Title: PC 21:1

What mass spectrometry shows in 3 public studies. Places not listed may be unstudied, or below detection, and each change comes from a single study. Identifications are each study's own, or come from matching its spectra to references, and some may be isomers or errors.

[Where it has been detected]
  blood plasma (Homo sapiens) — 1 study
  kidney (Mus musculus) — 1 study
  blood plasma (Rattus norvegicus) — 1 study
  supraspinatus muscle (Rattus norvegicus) — 1 study